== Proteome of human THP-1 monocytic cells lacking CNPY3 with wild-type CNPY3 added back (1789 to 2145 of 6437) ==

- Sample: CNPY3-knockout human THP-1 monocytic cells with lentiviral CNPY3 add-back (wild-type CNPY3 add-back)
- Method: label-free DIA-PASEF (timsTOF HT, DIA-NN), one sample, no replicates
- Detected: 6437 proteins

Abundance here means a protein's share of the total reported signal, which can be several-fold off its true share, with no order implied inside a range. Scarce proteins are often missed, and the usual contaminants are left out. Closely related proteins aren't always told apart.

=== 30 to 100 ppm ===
- AAAS
- AARS2
- ABHD10
- ABI1
- ADGRE5
- AKAP1
- ANKFY1
- AP1G1
- AP1S2
- APBB1IP
- APOBR
- ARHGEF6
- ARL3
- ASB6
- ATG3
- ATP13A1
- ATP6V0A1
- ATP6V1C1
- AZU1
- BABAM1
- BAG2
- BCAT1
- BCL7A/BCL7C/BCL7B
- BNIP1
- BRD4
- CAMK2D
- CAPZA2
- CBFB
- CCDC47
- CD44
- CD74
- CEBPZ
- CERS2
- CFD
- CGGBP1
- CHD1L
- CHMP4A
- CHURC1
- CIAO2A
- CIAPIN1
- CIP2A
- CKAP5
- CMTR1
- CNBP
- CNOT3
- COPS5
- COPS6
- COPS7B
- CPM
- CRNKL1
- CSNK2A1
- CTCF
- CTSC
- CTSS
- CWC15
- DAGLB
- DCAF8
- DCK
- DCPS
- DCTN1
- DCTPP1
- DDA1
- DDAH2
- DDX24
- DDX3Y
- DDX42
- DDX52
- DHRS7
- DHX16
- DIMT1
- DNAJA3
- DNAJC11
- DNAJC19
- DNM1
- DOCK10
- DPM1
- DUS3L
- ECPAS
- EDEM1
- EIF2B4
- EIF3J
- ELAC2
- ELP3
- EMC3
- ERGIC3
- ERO1A
- FAM98B
- FLOT2
- FMNL1
- FMR1
- FOXK1
- GABARAP
- GAMT
- GAS6
- GCSH
- GGCT
- GIGYF2
- GLS
- GM2A
- GNB4
- GOLPH3
- GOLPH3L
- GORASP2
- GPAA1
- GPX7
- GRWD1
- GUSB
- HCK
- HGH1
- HIBADH
- HK1
- HMGCS1
- HYPK
- ICAM3
- IDI1
- IFI35
- IMP4
- IQGAP2
- IRGQ
- ITGA4
- JPT1
- KDM1A
- KDM3B
- KDM4A
- KIAA1143
- KIF2C
- KMT2A
- KPNA1
- LANCL1
- LARP7
- LCP2
- LGALS9
- LIN28B
- LLPH
- LNPEP
- LRCH1
- LRRC57
- LRWD1
- LSM14A
- LUC7L
- LZTFL1
- MANF
- MAP1B
- MAPK14
- MCU
- MDC1
- MEMO1
- METAP1
- MFAP1
- MGAT2
- MKKS
- MMUT
- MOB4
- MPHOSPH10
- MRE11
- MRPL21
- MRPL23
- MRPL24
- MRPL41
- MRPL47
- MRPL49
- MRPS11
- MRPS26
- MRPS27
- MTX2
- MYADM
- NCAPG
- NCBP2
- NCEH1
- NCK1
- NCKAP1L
- NDUFA12
- NDUFAF4
- NDUFB8
- NDUFC2
- NDUFS5
- NDUFV3
- NELFA
- NIF3L1
- NIPSNAP2
- NIPSNAP3A
- NOC2L
- NPM3
- NT5C
- NTMT1
- NUDT19
- NUDT3
- NUP107
- NUP205
- NUP62
- OAT
- OGT
- PALS2
- PAPOLA
- PAXX
- PBRM1
- PCYOX1
- PCYT1A
- PDCL3
- PDS5B
- PDXDC1
- PDXP
- PEPD
- PFKM
- PGM1
- PGP
- PHAX
- PKN1
- PLCG2
- PLD4
- PLEC
- PNO1
- POFUT1
- POLR1G
- POLR2A
- POLR2C
- POLR2L
- POR
- PRDX4
- PRKAR1A
- PRPF31
- PRPF39
- PRPF4
- PRPS1
- PRPSAP2
- PRRC2A
- PSMB10
- PSMF1
- PSMG2
- PSPH
- PTMS
- PTPN11
- PTPN7
- PTPRE
- PUM3
- PURA
- PYCR2
- PYGB
- QDPR
- QRICH1
- QTRT1
- RAB32
- RAB3GAP1
- RAB3GAP2
- RABL3
- RABL6
- RAD21
- RAD23A
- RAD50
- RBM17
- RBM22
- RBM25
- RBM34
- RBM42
- RCN1
- RCN2
- RCOR1
- RCSD1
- RDH11
- RGS19
- RHOG
- RIF1
- RMDN1
- RNASE2
- RNF40
- RPE
- RPF2
- RPS27L
- RRP12
- RTF2
- SAR1B
- SART1
- SATB1
- SATB2
- SCAF4
- SCFD1
- SCLY
- SCPEP1
- SEC16A
- SEC23IP
- SEH1L
- SELENOF
- SEPHS1
- SF3B4
- SFXN3
- SH3GL1
- SH3KBP1
- SLC16A1
- SLC25A44
- SLC25A6
- SLC29A1
- SLC4A1AP
- SLC7A5
- SMCHD1
- SNAP23
- SNF8
- SNRPA
- SNX6
- SRSF10
- STAG2
- STAT6
- STIM1
- STK25/STK26/STK24
- STX7
- SYMPK
- TAPBP
- TBC1D22A
- TBL1XR1
- TMPPE
- TMT1B
- TOMM6
- TP53BP1
- TP53RK
- TPM4
- TRMT10C
- TRMT5
- TRNT1
- TSNAX
- TSR1
- TTN
- UAP1
- UBA5
- UBE2Z
- UBFD1
- UBL4A
- UBQLN2
- UBQLN4
- UCK2
- UFC1
- UHRF1
- UNC13D
- UQCR10
- USP15
- USP4
- USP7
- USP8
- UTP3
- VAC14
- VAPB
- VWA8
- WASF2
- WDFY1
- WDR33
- WIZ
- WNK1
- XPO4
- XRCC4
- YKT6
- YTHDF2
- ZC3H11A
- ZC3H13
- ZC3H15
- ZEB2
- ZMAT2
- ZNF638
- ZNF787
- ZNG1B